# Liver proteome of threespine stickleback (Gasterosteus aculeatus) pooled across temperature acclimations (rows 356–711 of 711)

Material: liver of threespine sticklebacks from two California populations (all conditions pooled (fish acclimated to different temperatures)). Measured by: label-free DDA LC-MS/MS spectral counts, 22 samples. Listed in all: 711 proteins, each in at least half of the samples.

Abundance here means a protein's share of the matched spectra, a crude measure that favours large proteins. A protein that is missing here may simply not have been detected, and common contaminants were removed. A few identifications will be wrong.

Rank,Id,Name,Abundance (%)
356,G3PHC6,DnaJ heat shock protein family (Hsp40) member A2b,0.055
357,G3QCK6,NHP2 ribonucleoprotein homolog (yeast),0.055
358,G3Q8Z7,Myotrophin,0.054
359,G3PS29,V-type proton ATPase subunit G,0.054
360,G3PXL9,Serine/arginine-rich splicing factor 9,0.053
361,G3NXQ8,ATP synthase peripheral stalk-membrane subunit b,0.053
362,FAHD2A,Fumarylacetoacetate hydrolase domain containing 2A,0.053
363,G3NIZ1,Acetyl-CoA acyltransferase 2,0.052
364,G3PCI2,Ribosomal protein L18,0.052
365,G3P6Y9,IQ motif containing GTPase activating protein 2,0.052
366,G3NX08,Hydroxyacyl-CoA dehydrogenase trifunctional multienzyme complex subunit beta,0.052
367,G3ND36,Peptide-methionine (R)-S-oxide reductase,0.052
368,HNMT,Histamine N-methyltransferase,0.051
369,HMGB1,High mobility group box 1,0.051
370,G3NTX2,Adenosine kinase a,0.051
371,G3P2T0,"NADH dehydrogenase [ubiquinone] iron-sulfur protein 6, mitochondrial",0.051
372,G3NU46,Small nuclear ribonucleoprotein Sm D2,0.05
373,G3PYL5,Eukaryotic translation elongation factor 1 delta a (guanine nucleotide exchange protein),0.05
374,G3PR69,Nascent polypeptide associated complex subunit alpha,0.05
375,G3NIT7,"Ribosomal protein, large, P1",0.049
376,G3PVY9,40S ribosomal protein S8,0.049
377,OLA1,Obg-like ATPase 1,0.049
378,G3NL85,Pdgfa associated protein 1a,0.048
379,G3NMJ6,Serpin domain-containing protein,0.048
380,G3PWI1,Quinoid dihydropteridine reductase a,0.048
381,G3P4B3,"Cystathionase (cystathionine gamma-lyase), like",0.047
382,G3PDW9,40S ribosomal protein S27,0.047
383,G3NA48,"Aldo-keto reductase family 7, member A3 (aflatoxin aldehyde reductase)",0.046
384,G3PTX8,Cytochrome c oxidase subunit 4I1,0.046
385,G3NSS2,Signal recognition particle 14,0.046
386,G3N927,ATP-binding cassette sub-family F member 1,0.046
387,G3PLW5,Histone deacetylase complex subunit SAP18,0.045
388,G3NHG6,Mitochondrial ribosomal protein L41,0.045
389,G3QA72,Stress-induced phosphoprotein 1,0.044
390,G3PDG7,L-2-hydroxyglutarate dehydrogenase,0.044
391,G3PNW3,Peroxiredoxin-6,0.044
392,G3Q162,Macrophage migration inhibitory factor,0.044
393,G3NDS5,Adenylyl cyclase-associated protein,0.044
394,G3NHC5,"3-hydroxybutyrate dehydrogenase, type 1",0.043
395,G3NCA6,Annexin,0.043
396,G3PGQ1,Tubulin beta chain,0.043
397,G3PCP4,SAP domain containing ribonucleoprotein,0.043
398,G3PFB4,RRM domain-containing protein,0.043
399,G3NHS5,Phosphoenolpyruvate carboxykinase 1 (soluble),0.043
400,G3NZE4,"Proteasome 26S subunit, non-ATPase 9",0.043
401,G3Q236,Heterogeneous nuclear ribonucleoprotein A/B,0.043
402,G3NK02,Transcription factor BTF3,0.043
403,NUCB2,Nucleobindin 2,0.043
404,G3NVJ3,"Chromobox homolog 3a (HP1 gamma homolog, Drosophila)",0.042
405,G3NRP6,"Enoyl-CoA, hydratase/3-hydroxyacyl CoA dehydrogenase",0.042
406,G3QAV7,Sorting nexin 12,0.042
407,G3PUX8,Saccharopine dehydrogenase a,0.042
408,G3P2Y2,Acetyl-CoA acetyltransferase 2,0.042
409,G3P857,Glutathione S-transferase kappa,0.041
410,BTF3,Transcription factor BTF3,0.041
411,G3NHR1,trypsin,0.041
412,G3N8Z7,"Crystallin, lambda 1",0.041
413,G3PU83,Ribonuclease T2,0.041
414,G3QA18,"Heat shock protein, alpha-crystallin-related, 1",0.041
415,G3PGH8,"Cytochrome c oxidase subunit 6A, mitochondrial",0.04
416,BOLA2,BolA family member 2,0.04
417,G3P2G3,Sorting nexin 3,0.04
418,G3N8L5,Histone H3,0.04
419,SNRPC,U1 small nuclear ribonucleoprotein C,0.04
420,PCBP2,Poly(rC) binding protein 2,0.04
421,G3P253,"Splicing factor 3b, subunit 1",0.04
422,G3NKY0,Histidine ammonia-lyase,0.04
423,G3NBY1,Aminocarboxymuconate semialdehyde decarboxylase,0.04
424,G3PYR1,Transaldolase,0.039
425,G3P227,NOP56 ribonucleoprotein homolog,0.039
426,G3NRL8,Insulin-like growth factor 2 mRNA binding protein 2a,0.039
427,G3Q806,Cleavage and polyadenylation specific factor 6,0.039
428,G3Q8E3,Staphylococcal nuclease domain-containing protein,0.039
429,G3PPW8,Eukaryotic translation initiation factor 1B,0.039
430,G3PWB1,Peptidyl-prolyl cis-trans isomerase,0.038
431,G3PBG4,Intersectin 1 (SH3 domain protein),0.038
432,G3PCR0,Carboxylic ester hydrolase,0.038
433,G3NR69,Enoyl-CoA delta isomerase 1,0.037
434,G3Q5I4,"Splicing factor 3b, subunit 2",0.037
435,G3PMF2,"Gamma-glutamylamine cyclotransferase, tandem duplicate 3",0.037
436,G3N6N0,40S ribosomal protein S26,0.037
437,KHSRP,KH-type splicing regulatory protein,0.037
438,G3P2N9,Nucleolin,0.037
439,G3PF07,Tetratricopeptide repeat domain 36,0.037
440,G3QC81,Progesterone receptor membrane component 1,0.037
441,G3PNR6,Si:dkey-26g8.5,0.037
442,G3P2I6,EF-hand domain-containing protein,0.036
443,G3PWR8,Nucleophosmin 1b,0.036
444,ARHGDIA,Rho GDP dissociation inhibitor alpha,0.036
445,G3NQ97,Fetuin B,0.036
446,G3N8S9,Glutamate dehydrogenase 1a,0.036
447,G3PR35,Glycogenin 2,0.035
448,G3NRU1,Hcy-binding domain-containing protein,0.035
449,G3NIB2,Carnitine palmitoyltransferase 2,0.035
450,G3NPA2,Cytochrome b-c1 complex subunit 7,0.035
451,G3NT23,Tubulin alpha chain,0.035
452,G3Q9B6,Tyrosine hydroxylase 2,0.035
453,G3NZ62,Dipeptidyl peptidase 1,0.035
454,G3QA28,Beta-glucuronidase,0.035
455,G3PCJ1,Reticulon,0.034
456,G3N4S0,Translocon-associated protein subunit alpha,0.034
457,G3PBH8,10-formyltetrahydrofolate dehydrogenase,0.034
458,G3QCC4,RRM domain-containing protein,0.034
459,G3NFZ5,PDZ and LIM domain 1 (elfin),0.034
460,G3N594,trypsin,0.034
461,G3PR91,"Splicing factor 3a, subunit 2",0.034
462,G3NPG4,Cordon-bleu WH2 repeat protein like 1,0.033
463,G3PS46,Ferritin,0.033
464,G3PUL5,SERPINE1 mRNA binding protein 1b,0.033
465,G3N6Z2,RNA binding motif protein 4.1,0.033
466,G3PTJ5,VRK serine/threonine kinase 3,0.032
467,G3PSF9,Tight junction protein 1a,0.032
468,G3P4V7,"SNU13 homolog, small nuclear ribonucleoprotein a (U4/U6.U5)",0.032
469,G3N992,"ATP synthase peripheral stalk subunit F6, mitochondrial",0.032
470,TFAM,"Transcription factor A, mitochondrial",0.032
471,G3P8T2,Isochorismatase domain containing 2,0.032
472,G3P5Z2,Ubiquitin carboxyl-terminal hydrolase,0.032
473,G3PNH1,SERPINE1 mRNA binding protein 1a,0.032
474,G3PZ70,GTPase activating protein (SH3 domain) binding protein 2,0.031
475,G3NNJ9,"Collagen, type I, alpha 1a",0.031
476,G3PAU9,Mitochondrial ribosomal protein L23,0.031
477,RPSA,40S ribosomal protein SA,0.031
478,SIRT5,"NAD-dependent protein deacylase sirtuin-5, mitochondrial",0.031
479,G3PCT8,"Pleckstrin homology domain containing, family A member 6",0.031
480,G3PZ67,NADH dehydrogenase [ubiquinone] 1 alpha subcomplex subunit 8,0.031
481,AARS,Alanyl-tRNA synthetase,0.03
482,G3PBG3,Tropomyosin 1,0.03
483,G3PLX6,Small nuclear ribonucleoprotein polypeptide A',0.03
484,G3Q9D1,Amidohydrolase domain containing 1,0.03
485,G3NKU8,Eukaryotic translation initiation factor 4h,0.03
486,G3PH64,Calumenin b,0.03
487,ZNF576,Uncharacterized protein,0.03
488,G3NL92,"Heterochromatin protein 1, binding protein 3",0.03
489,G3PMJ6,Heat shock protein b8,0.03
490,G3NC06,Proteasome activator subunit 1,0.03
491,LSM4,U6 snRNA-associated Sm-like protein LSm4,0.029
492,G3PQE1,Major vault protein,0.029
493,G3Q6S8,Rab GDP dissociation inhibitor,0.029
494,G3PLU2,Hemopexin,0.029
495,G3NJR1,Ribosomal protein L5b,0.029
496,G3NHI0,14-3-3 domain-containing protein,0.029
497,UBQLN4,Ubiquilin 4,0.029
498,G3Q4R2,DnaJ heat shock protein family (Hsp40) member B1b,0.029
499,G3Q522,"Aldo-keto reductase family 1, member B1 (aldose reductase)",0.028
500,G3NFC3,Glycerol-3-phosphate dehydrogenase,0.028
501,G3NW14,"6-phosphogluconate dehydrogenase, decarboxylating",0.028
502,G3P2Z2,DnaJ heat shock protein family (Hsp40) member B11,0.028
503,G3Q281,ATP synthase peripheral stalk subunit OSCP,0.028
504,G3NYA3,Serine hydroxymethyltransferase,0.028
505,G3PUU3,Cathepsin Ba,0.028
506,G3PJD2,"Ureidopropionase, beta",0.028
507,G3NZG1,S-formylglutathione hydrolase,0.028
508,G3PS84,"Epoxide hydrolase 2, cytoplasmic",0.028
509,G3P4B9,RRM domain-containing protein,0.027
510,G3NE86,Trk-fused gene,0.027
511,G3NRD6,N-myc downstream regulated 1a,0.027
512,G3Q3F0,"Catenin (cadherin-associated protein), delta 1",0.027
513,G3NEJ8,Small ribosomal subunit protein uS7,0.027
514,YWHAB,Tyrosine 3-monooxygenase/tryptophan 5-monooxygenase activation protein beta,0.027
515,G3PJC8,Ribosomal protein S3,0.027
516,G3Q659,Ribosomal protein S15a,0.027
517,IMPDH,Inosine-5'-monophosphate dehydrogenase,0.026
518,EIF3C,Eukaryotic translation initiation factor 3 subunit C,0.026
519,G3Q9V9,"STT3A, subunit of the oligosaccharyltransferase complex (catalytic)",0.026
520,G3NGR6,Apolipoprotein Eb,0.026
521,G3Q3D8,Clathrin interactor 1a,0.026
522,G3NG17,Pterin-4 alpha-carbinolamine dehydratase/dimerization cofactor of hepatocyte nuclear factor 1 alpha,0.026
523,G3PPX8,DnaJ heat shock protein family (Hsp40) member A2a,0.026
524,G3PW25,Acyl-CoA dehydrogenase medium chain,0.026
525,G3PDY7,Transcription factor BTF3,0.026
526,G3P4S6,Cysteine sulfinic acid decarboxylase,0.026
527,G3P530,Ubiquinol-cytochrome c reductase core protein 2,0.025
528,G3NPI1,Enoyl reductase (ER) domain-containing protein,0.025
529,G3P6A1,Hcy-binding domain-containing protein,0.025
530,G3NZU2,DEAD-box helicase 3 X-linked b,0.025
531,G3NVB0,Transmembrane protein 214,0.025
532,G3NN97,Calmodulin 1b,0.025
533,G3NS16,Cystatin kininogen-type domain-containing protein,0.025
534,G3PMF9,Sec1 family domain containing 2,0.025
535,G3PLN1,Core Histone H2A/H2B/H3 domain-containing protein,0.024
536,EEF1D,Eukaryotic translation elongation factor 1 delta,0.024
537,G3P3X2,Ribosomal protein L13a,0.024
538,G3NJG5,"Aldehyde dehydrogenase 2 family member, tandem duplicate 2",0.024
539,G3PVW1,S-(hydroxymethyl)glutathione dehydrogenase,0.024
540,G3NJB7,Voltage-dependent anion channel 3,0.024
541,G3Q038,NADH:ubiquinone oxidoreductase subunit B,0.024
542,G3PSL6,Density-regulated protein,0.023
543,G3P3A2,"Synaptotagmin binding, cytoplasmic RNA interacting protein, like",0.023
544,G3PTU9,Programmed cell death 5,0.023
545,G3PKE4,Galectin,0.023
546,G3N6Z7,Urocanate hydratase 1,0.023
547,G3NR75,Small ubiquitin-related modifier,0.023
548,G3PCU3,Si:dkey-51e6.1,0.023
549,G3PFN1,"Proteasome 26S subunit, ATPase 4",0.023
550,G3N6R0,Acyl-coenzyme A oxidase,0.023
551,G3NLB7,Epoxide hydrolase,0.023
552,G3PI37,Syntaxin-7,0.023
553,G3PQW8,Fibronectin,0.023
554,G3PRY3,Hydroxysteroid dehydrogenase like 2,0.023
555,G3Q7P7,MICOS complex subunit MIC60,0.023
556,G3PK17,"Serpin peptidase inhibitor, clade C (antithrombin), member 1",0.022
557,G3NPH0,Uncharacterized protein,0.022
558,G3NC09,Zgc:162396,0.022
559,G3PWD3,Electron transfer flavoprotein-ubiquinone oxidoreductase,0.022
560,G3NY25,FAM21/CAPZIP domain-containing protein,0.022
561,G3P780,Arginase,0.022
562,G3PVS6,Heterogeneous nuclear ribonucleoprotein A0b,0.022
563,G3Q0R9,GTP-binding nuclear protein Ran,0.021
564,HNRNPUL1,Heterogeneous nuclear ribonucleoprotein U like 1,0.021
565,G3PYD7,"Discs, large homolog 3 (Drosophila)",0.021
566,VDAC2,Voltage dependent anion channel 2,0.021
567,G3PSP3,Xanthine dehydrogenase/oxidase,0.021
568,G3Q330,Low density lipoprotein receptor-related protein associated protein 1,0.021
569,G3PPH3,Karyopherin (importin) beta 1,0.02
570,G3NDI6,"Homogentisate 1,2-dioxygenase",0.02
571,G3N640,60S ribosomal protein L18a,0.02
572,G3Q0F8,V-crk avian sarcoma virus CT10 oncogene homolog-like,0.02
573,G3NVX4,Peptidyl-prolyl cis-trans isomerase E,0.02
574,G3PZ46,"Cleavage stimulation factor, 3' pre-RNA, subunit 2",0.02
575,G3PD82,Serine and arginine rich splicing factor 5a,0.02
576,G3NXW0,"ST13, Hsp70 interacting protein",0.02
577,G3NW84,Protein-L-isoaspartate (D-aspartate) O-methyltransferase,0.02
578,TIA1,TIA1 cytotoxic granule associated RNA binding protein,0.019
579,G3PNW0,"Amylo-alpha-1, 6-glucosidase, 4-alpha-glucanotransferase a",0.019
580,G3NP39,SNW domain containing 1,0.019
581,G3P2U9,"H1 histone family, member 0",0.019
582,G3NBQ0,Lamin B2,0.019
583,G3Q9H8,N-acetylglucosamine-6-sulfatase,0.019
584,DDX39A,DExD-box helicase 39A,0.019
585,G3Q402,Tropomyosin 2 (beta),0.019
586,G3NN81,Mitochondrial amidoxime reducing component 1,0.019
587,G3P3P1,Uncharacterized protein,0.019
588,G3Q8N0,WASH complex subunit 3,0.019
589,G3PD28,Early endosome antigen 1,0.018
590,G3PVS0,"Lectin, mannose-binding, 1",0.018
591,G3NQS8,Zgc:152830,0.018
592,PLA2G12B,Phospholipase A2 group XIIB,0.018
593,G3NPZ4,"Fatty acid binding protein 3, muscle and heart",0.018
594,G3PBU7,"Fumarate hydratase, mitochondrial",0.018
595,G3N9B9,Serine and arginine rich splicing factor 3a,0.018
596,G3NR74,"Glyceraldehyde-3-phosphate dehydrogenase, spermatogenic",0.018
597,G3P140,Tyrosine--tRNA ligase,0.018
598,G3NQ31,Chromo domain-containing protein,0.018
599,G3PCS9,Pyruvate kinase,0.018
600,G3NG28,Mitochondrial pyruvate carrier,0.018
601,G3NN59,Sjogren syndrome antigen B (autoantigen La),0.017
602,G3NTF7,Dynactin 2 (p50),0.017
603,EIF3H,Eukaryotic translation initiation factor 3 subunit H,0.017
604,G3PR63,Mitochondrial ribosomal protein L27,0.017
605,G3Q639,"Myosin, heavy chain 11a, smooth muscle",0.017
606,G3PHB5,Ribosomal protein S29,0.017
607,G3P654,Ubiquitin-like modifier activating enzyme 1,0.017
608,G3N9H1,"Enolase 1b, (alpha)",0.017
609,G3PWC8,"Actin, beta 1",0.017
610,G3Q204,Elongation factor 1-alpha,0.017
611,G3NHH0,NADP-dependent oxidoreductase domain-containing protein,0.017
612,G3Q395,Peptidyl-prolyl cis-trans isomerase,0.017
613,G3NRB2,"Aldehyde dehydrogenase 16 family, member A1",0.017
614,G3PFS8,Mesoderm development LRP chaperone,0.017
615,G3Q9N7,SRA stem-loop interacting RNA binding protein,0.017
616,G3NYU5,Kinectin 1,0.017
617,G3PJ37,ELAV-like protein,0.016
618,G3P0M8,Cathepsin H,0.016
619,G3Q227,Receptor for activated C kinase 1,0.016
620,G3PXB5,GTPase activating protein (SH3 domain) binding protein 1,0.016
621,G3NI89,LIM domain containing preferred translocation partner in lipoma,0.016
622,G3Q4Q9,Triokinase/FMN cyclase,0.016
623,TPM1,Tropomyosin 1,0.016
624,G3PYK4,"LPS-responsive vesicle trafficking, beach and anchor containing",0.016
625,G3PYW9,"Glutamic pyruvate transaminase (alanine aminotransferase) 2, like",0.015
626,EIF4G1,Eukaryotic translation initiation factor 4 gamma 1,0.015
627,G3NLN7,Scribbled planar cell polarity protein,0.015
628,G3NLM7,MHD domain-containing protein,0.015
629,G3Q8M2,Protein kinase C and casein kinase substrate in neurons 2,0.015
630,G3NIG2,Ribosomal protein S23,0.015
631,G3PJP7,Dihydrolipoamide acetyltransferase component of pyruvate dehydrogenase complex,0.015
632,G3Q2F6,Heat shock protein 4b,0.015
633,G3P819,Adhesion regulating molecule 1,0.015
634,G3PZH1,"Cytochrome P450, family 8, subfamily B, polypeptide 2",0.015
635,G3NNM8,Alpha-2-macroglobulin-like,0.014
636,SNRPD1,Small nuclear ribonucleoprotein Sm D1,0.014
637,G3Q3K8,"Eukaryotic translation initiation factor 4E binding protein 3, like",0.014
638,G3NA57,Proteasome activator subunit 2,0.014
639,G3PMC3,Ubiquitin-like protein NEDD8,0.014
640,DNAJA4,DnaJ heat shock protein family (Hsp40) member A4,0.014
641,G3Q746,Paralemmin 3,0.014
642,G3Q588,Adenosylhomocysteinase,0.014
643,G3PKG8,Pipecolic acid oxidase,0.014
644,CDH2,Cadherin 2,0.014
645,G3NY35,Fructose-bisphosphate aldolase,0.014
646,G3N886,High mobility group box 2b,0.014
647,G3P206,"HECT, UBA and WWE domain containing 1",0.013
648,G3Q6G3,Acyl-coenzyme A oxidase,0.013
649,G3NVH8,DEAD (Asp-Glu-Ala-Asp) box helicase 5,0.013
650,G3NSH3,"Sulfide:quinone oxidoreductase, mitochondrial",0.013
651,G3Q9L4,Heat shock protein 8,0.013
652,G3NJP8,Fructose-bisphosphate aldolase,0.013
653,G3PRC7,Autophagy-related protein 3,0.013
654,TPM4,Tropomyosin 4,0.013
655,G3PP39,Dimethylaniline monooxygenase,0.013
656,ACTN4,Actinin alpha 4,0.013
657,G3NZR7,Probable serine carboxypeptidase CPVL,0.012
658,PSMD2,26S proteasome non-ATPase regulatory subunit 2,0.012
659,G3PTJ2,Complement component 9,0.012
660,GOT1,Aspartate aminotransferase,0.012
661,G3PZH4,HD domain containing 3,0.012
662,G3N5B7,Si:ch73-132f6.5,0.012
663,G3NWQ0,Actin-related protein 2/3 complex subunit 5,0.012
664,G3PZP2,"Cytochrome P450, family 2, subfamily U, polypeptide 1",0.012
665,G3N6W4,"RAB7A, member RAS oncogene family",0.011
666,G3NWJ4,Sorting nexin 1a,0.011
667,G3PZQ9,Translocase of inner mitochondrial membrane 8 homolog A (yeast),0.011
668,G3PTW7,OCIA domain-containing protein 1,0.011
669,G3PZX4,Small nuclear ribonucleoprotein Sm D3,0.011
670,G3N9T1,Inter-alpha-trypsin inhibitor heavy chain H3-like,0.011
671,G3Q4S5,"Trans-2,3-enoyl-CoA reductase b",0.011
672,G3NFL9,Leucine rich repeat containing 59,0.011
673,G3Q8R4,Uncharacterized protein,0.011
674,KYNU,Kynureninase,0.011
675,G3NU45,"Pleckstrin homology domain containing, family A member 7a",0.011
676,G3NX14,LsmAD domain-containing protein,0.011
677,G3PIK1,EH-domain containing 3,0.01
678,G3PEV0,Uncharacterized protein,0.01
679,PNP,purine-nucleoside phosphorylase,0.01
680,G3Q9B4,Tyrosine hydroxylase 2,0.01
681,G3Q1B8,Complement component 6,0.01
682,G3Q4E1,Adducin 3 (gamma) a,0.01
683,G3NTN4,"KH domain containing, RNA binding, signal transduction associated 1a",0.01
684,G3P046,Dihydrolipoyl dehydrogenase,0.0099
685,G3PM26,Selenoprotein J,0.0099
686,G3P3G0,"Protein phosphatase 1, regulatory (inhibitor) subunit 2",0.0097
687,G3NH63,Translation machinery-associated protein 7,0.0095
688,G3NKL2,Ubiquitin associated protein 2-like,0.0095
689,G3NMV1,Carbonic anhydrase,0.0094
690,G3PFC9,Coiled-coil domain containing 9,0.0093
691,G3QCA0,Arginyl-tRNA synthetase,0.0093
692,G3QC61,Adapter molecule crk,0.0092
693,G3PQ56,"Myosin, heavy chain 11b, smooth muscle",0.0087
694,G3NDC7,"DnaJ (Hsp40) homolog, subfamily C, member 1",0.0087
695,EML4,EMAP like 4,0.0087
696,G3Q9Y8,Clathrin heavy chain,0.0087
697,G3P6H1,Lipase,0.0086
698,G3NDN8,"3-hydroxyisobutyryl-CoA hydrolase, mitochondrial",0.0086
699,G3NYB9,ATP synthase membrane subunit f,0.0085
700,G3P200,Zgc:64106,0.0083
701,G3PHH7,"Heat shock protein 90, alpha (cytosolic), class A member 1, tandem duplicate 2",0.0081
702,G3NW99,Aspartyl-tRNA synthetase,0.0081
703,G3PBB1,"RNA binding protein S1, serine-rich domain",0.0079
704,G3PUL9,AAA+ ATPase domain-containing protein,0.0079
705,G3QBM8,"Complement factor b, like",0.0075
706,G3PZ52,Protein kinase C and casein kinase substrate in neurons 3,0.0067
707,G3PPJ1,"Proteasome 26S subunit, non-ATPase 3",0.0066
708,G3NQM7,"Proteasome 26S subunit, ATPase 6",0.0064
709,G3PLD2,Dehydrogenase/reductase (SDR family) member 9,0.0063
710,G3N672,"RNA binding motif, single stranded interacting protein 2a",0.0063
711,G3NBU9,Vinculin,0.006